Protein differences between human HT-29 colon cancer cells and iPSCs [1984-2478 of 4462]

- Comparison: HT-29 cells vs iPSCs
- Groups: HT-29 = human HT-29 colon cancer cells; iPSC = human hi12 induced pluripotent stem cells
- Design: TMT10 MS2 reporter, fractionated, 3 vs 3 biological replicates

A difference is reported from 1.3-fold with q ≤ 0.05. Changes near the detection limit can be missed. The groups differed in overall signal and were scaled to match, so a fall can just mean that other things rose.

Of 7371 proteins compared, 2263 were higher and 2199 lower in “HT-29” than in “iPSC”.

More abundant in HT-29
gene	fold change
NHERF1	2×
SNUPN	2×
PFDN1	2×
JUP	2×
TAF12	2×
CES2	2×
ALKBH5	2×
PAXX	2×
UCHL5	2×
CDK16	2×
MED8	2×
STX3	2×
ECH1	2×
CLIC1	2×
GPI	2×
FCHSD2	2×
PTGFRN	2×
PUS10	2×
MTBP	2×
MTAP	2×
DSTN	2×
ISOC1	2×
MTMR10	2×
POP1	2×
COX7A2	2×
CCNT1	2×
NSMAF	2×
ERCC8	2×
LAP3	2×
CRAT	2×
PRKACA	2×
STAMBP	2×
BIN1	2×
RNF141	2×
CHMP1A	2×
PPIA	2×
NF1	2×
GFUS	2×
SRA1	2×
PPP2R5A	2×
BEND5	2×
S100A2	2×
TSPO	2×
FKBP1A	2×
SP1	2×
ARHGDIA	2×
CUX1	2×
PMM2	2×
ITSN2	2×
MRPL55	2×
CDC45	2×
GPATCH11	2×
H1-2	2×
USE1	2×
CBR4	2×
DIAPH1	2×
SYNJ1	2×
EIPR1	2×
CTU1	2×
STX17	2×
MT1M	2×
MCCC1	2×
PTRH1	2×
GCC2	2×
MYO1D	2×
SLC25A22	2×
ADIRF	1.9×
TMCO1	1.9×
RSBN1L	1.9×
CORO1B	1.9×
CAPNS1	1.9×
BAG1	1.9×
TRPT1	1.9×
MROH1	1.9×
TYMP	1.9×
LDHA	1.9×
HM13	1.9×
OSBPL5	1.9×
FLNB	1.9×
AIMP1	1.9×
TRIM47	1.9×
VAMP7	1.9×
LAMTOR2	1.9×
DDT/DDTL	1.9×
COL7A1	1.9×
TMEM263	1.9×
ECI1	1.9×
HID1	1.9×
ARCN1	1.9×
ALG5	1.9×
SLC25A5	1.9×
LAMTOR4	1.9×
NTHL1	1.9×
KPNA1	1.9×
SMARCC2	1.9×
CLPB	1.9×
ZNRD2	1.9×
PTGR1	1.9×
MRTFB	1.9×
PRXL2B	1.9×
FAM3A	1.9×
MAFG	1.9×
MSI2	1.9×
ALDOA	1.9×
MRPL48	1.9×
OGFOD3	1.9×
ACTR3	1.9×
DUS1L	1.9×
HEXA	1.9×
ABCD3	1.9×
DTNBP1	1.9×
ADAM10	1.9×
SLC35B2	1.9×
TEX2	1.9×
NTAQ1	1.9×
YIPF3	1.9×
AKT1	1.9×
ARHGAP26	1.9×
CAB39L	1.9×
ARPC5	1.9×
LRRC1	1.9×
ALPK3	1.9×
EHD4	1.9×
IFIT3	1.9×
DOCK9	1.9×
PGK2	1.9×
CSK	1.9×
TSFM	1.9×
USP8	1.9×
PHF14	1.9×
AP4B1	1.9×
MRPL40	1.9×
SHMT1	1.9×
NR2F6	1.9×
PPIE	1.9×
ASB6	1.9×
CAPZA1	1.9×
TPI1	1.9×
RASSF7	1.9×
NAA40	1.9×
SP3	1.9×
GDAP2	1.9×
DNAJC3	1.9×
CEP55	1.9×
SNX8	1.9×
TANC1	1.9×
KGD4	1.9×
PTP4A2	1.9×
CHMP6	1.9×
NFS1	1.9×
MTPN	1.9×
MRRF	1.9×
GCAT	1.9×
SLFN5	1.9×
COMMD8	1.9×
GOSR1	1.9×
VPS51	1.9×
MRPL47	1.9×
MYADM	1.9×
MPP7	1.9×
TBC1D2B	1.9×
MMAB	1.9×
CDYL	1.9×
METAP1D	1.9×
CRIM1	1.9×
BCLAF3	1.9×
KIAA1191	1.9×
GALM	1.9×
MIDEAS	1.9×
PKN2	1.9×
ACTR3B	1.9×
MGMT	1.9×
SHKBP1	1.9×
OSBP	1.9×
OCRL	1.9×
CLTB	1.9×
GTPBP10	1.9×
RREB1	1.9×
KIAA1217	1.9×
DPP8	1.9×
LIMCH1	1.9×
OSBPL3	1.9×
GFM1	1.9×
PIGO	1.9×
ERGIC3	1.9×
COQ3	1.9×
PPP1R16A	1.9×
SFXN4	1.8×
SH3GLB2	1.8×
BBX	1.8×
PPIB	1.8×
FAM20B	1.8×
CIAO2A	1.8×
ACO1	1.8×
GNAS	1.8×
LCLAT1	1.8×
PM20D2	1.8×
H2AC21	1.8×
IRF2BP2	1.8×
AFG2B	1.8×
NDUFB9	1.8×
RASA3	1.8×
HMG20A	1.8×
LSR	1.8×
PFN2	1.8×
AIFM1	1.8×
ERGIC1	1.8×
BLVRB	1.8×
CRYBG3	1.8×
STAM2	1.8×
NSF	1.8×
GOLIM4	1.8×
IRF6	1.8×
CCS	1.8×
COASY	1.8×
COG5	1.8×
NSDHL	1.8×
RNF185	1.8×
MYC	1.8×
PTK2	1.8×
PCYT1A	1.8×
HINT2	1.8×
MCTS1/MCTS2	1.8×
RBM42	1.8×
RUSF1	1.8×
DCPS	1.8×
IDH3B	1.8×
GRHL2	1.8×
VPS13C	1.8×
PCYT2	1.8×
CACUL1	1.8×
MTDH	1.8×
STX12	1.8×
ECE1	1.8×
FAHD1	1.8×
ABI1	1.8×
PIK3CA	1.8×
SUPT20H	1.8×
LAMP1	1.8×
ZNF440	1.8×
N4BP2L2	1.8×
CDK5	1.8×
LRRC8C	1.8×
B3GALT6	1.8×
PPP3CC	1.8×
CAMK2G	1.8×
CERS2	1.8×
DCP1A	1.8×

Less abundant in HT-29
gene	fold change
NAA30	2×
PCGF2	2×
TOP3A	2×
LAS1L	2×
CSTF3	2×
EPHA1	2×
CDKN2AIPNL	2×
NEK1	2×
TRAPPC5	2×
SLC38A5	2×
CAAP1	2×
GINS3	2×
SNAPIN	2×
GTF2A1	2×
CHCHD4	2×
MTF2	2×
DDX24	2×
ZMYM4	2×
DEPDC1	2×
CHEK1	2×
TRAPPC4	2×
FUT8	2×
RGS10	2×
CCDC117	2×
ALDH6A1	2×
KIAA0753	2×
LIMK2	2×
COL6A2	2×
PRR14L	2×
ATAD2B	2×
TRAF3IP2	2×
CAMK1	2×
IDO1	2×
ATXN10	2×
PAPOLG	2×
GEMIN2	2×
TNIK	1.9×
NACC1	1.9×
RHBDD3	1.9×
ABHD17B	1.9×
CBX5	1.9×
NAGLU	1.9×
CCNB1	1.9×
ZDHHC17	1.9×
HAUS4	1.9×
PIKFYVE	1.9×
ZNF544	1.9×
ITPK1	1.9×
ABCB10	1.9×
HAUS1	1.9×
SPIN1	1.9×
KLHL21	1.9×
FADS3	1.9×
ZFYVE21	1.9×
TXNL4A	1.9×
S100A9	1.9×
L1RE1	1.9×
ACTC1	1.9×
BBS7	1.9×
GTF2H4	1.9×
MGST1	1.9×
EP300	1.9×
AGTPBP1	1.9×
SLC5A3	1.9×
R3HCC1	1.9×
STK11IP	1.9×
PARP1	1.9×
GPX1	1.9×
PLBD2	1.9×
QTRT1	1.9×
TXNDC9	1.9×
MRTFA	1.9×
CHML	1.9×
ATE1	1.9×
KPNA2	1.9×
RAF1	1.9×
ADA	1.9×
RBBP8	1.9×
PSMB4	1.9×
SLC38A9	1.9×
UBE2G1	1.9×
PCDH1	1.9×
YBX1	1.9×
MSI1	1.9×
DAG1	1.9×
MBTD1	1.9×
SERPINE2	1.9×
STAT5A	1.9×
PRIM1	1.9×
PANK2	1.9×
CHPF	1.9×
HDAC2	1.9×
PPP1R9A	1.9×
ANAPC2	1.9×
STK17A	1.9×
RTRAF	1.9×
APEX1	1.9×
MLLT10	1.9×
SMARCAD1	1.9×
SUV39H2	1.9×
UQCR10	1.9×
RBFOX2	1.9×
PRDM10	1.9×
CIRBP	1.9×
KAT14	1.9×
OSBPL1A	1.9×
FKBP8	1.9×
SF3B4	1.9×
RDX	1.9×
CKMT1A	1.9×
SYN1	1.9×
FBXL19	1.9×
ILF3	1.9×
RIOK2	1.9×
KAT7	1.9×
EIF4E2	1.9×
PALD1	1.9×
KNOP1	1.9×
BACH1	1.9×
SEC61A1	1.9×
KIF20A	1.9×
MCM3	1.9×
PMAIP1	1.9×
KLHL9/KLHL13	1.9×
CCN1	1.9×
CCNL2	1.9×
BRD3	1.9×
SAMD4A	1.9×
DPH5	1.9×
RPL18	1.9×
SMO	1.9×
PNPLA6	1.9×
WDR7	1.8×
ITPR2	1.8×
LMF2	1.8×
DHDDS	1.8×
FRAS1	1.8×
LSM3	1.8×
LAGE3	1.8×
PDHB	1.8×
YJU2	1.8×
ASPM	1.8×
ABCD4	1.8×
UBE2O	1.8×
CHKA	1.8×
ARFGEF1	1.8×
ADSL	1.8×
FAR1	1.8×
TBC1D22B	1.8×
RDH11	1.8×
RPS6KC1	1.8×
FIP1L1	1.8×
NOS1AP	1.8×
IPO7	1.8×
ANKZF1	1.8×
RFWD3	1.8×
HEBP1	1.8×
WDR33	1.8×
WDR59	1.8×
ZMYM2	1.8×
EHMT1	1.8×
LLPH	1.8×
PLEKHM2	1.8×
SUFU	1.8×
PALS2	1.8×
DYNC1LI1	1.8×
PIPSL	1.8×
WDHD1	1.8×
DDHD1	1.8×
INTS4	1.8×
NSUN6	1.8×
METTL17	1.8×
EPHX1	1.8×
CDIPT	1.8×
ECPAS	1.8×
ALG2	1.8×
GSTM3	1.8×
MOB1A/MOB1B	1.8×
NRP2	1.8×
DHCR24	1.8×
VAT1	1.8×
PI4K2B	1.8×
STMN1	1.8×
NPC1	1.8×
BRWD1	1.8×
PPP2CB	1.8×
SPG11	1.8×
CLK2	1.8×
ADH5	1.8×
RBM12B	1.8×
TXNDC15	1.8×
CNPY4	1.8×
TOR1A	1.8×
STT3B	1.8×
TCF12	1.8×
RAPGEF2	1.8×
GGCX	1.8×
TDP2	1.8×
CTSC	1.8×
IPO11	1.8×
DHX29	1.8×
TRAFD1	1.8×
ST6GAL1	1.8×
PLBD1	1.8×
RAPH1	1.8×
ZBTB9	1.8×
ETV6	1.8×
NGLY1	1.8×
TTC19	1.8×
LPCAT1	1.8×
BPGM	1.8×
HSBP1	1.8×
SMG6	1.8×
EIF4A3	1.8×
C6orf47	1.8×
SIK3	1.8×
PRR5	1.8×
DTD1	1.8×
RPAP2	1.8×
NEK9	1.8×
KIDINS220	1.8×
PEA15	1.8×
MVD	1.8×
FDPS	1.8×
NIT1	1.8×
HEATR6	1.8×
DNAJC12	1.8×
MCL1	1.8×
KLHL25	1.8×
WDCP	1.8×
ZNF106	1.8×
COX16/SYNJ2BP	1.8×
GTF3C3	1.8×
FANCI	1.8×
PPOX	1.8×
UBR2	1.8×
KIF11	1.8×
AURKB	1.8×
TIMM44	1.8×
NOPCHAP1	1.8×
NTAN1	1.8×
PDCL3	1.8×
LTBP1	1.8×
ARFGEF3	1.8×
GPBP1	1.8×
RCC2	1.8×
PSMB5	1.7×